# TG 16:0_42:4

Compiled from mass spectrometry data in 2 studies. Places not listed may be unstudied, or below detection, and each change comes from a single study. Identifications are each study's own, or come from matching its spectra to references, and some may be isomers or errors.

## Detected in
liver (Mus musculus); 1 study
liver tumor (Mus musculus); 1 study

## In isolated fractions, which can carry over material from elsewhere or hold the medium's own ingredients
SH-SY5Y cells, endolysosomes (Homo sapiens); 1 study

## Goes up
high fat diet vs control diet, both PBS injected, in liver of adult male C57BL/6N mice: 7.7x (n=4)
tumor vs adjacent liver, high fat diet with diethylnitrosamine, in hepatocellular carcinoma tumor tissue of adult male C57BL/6N mice vs liver of adult male C57BL/6N mice: 4.2x (n=4)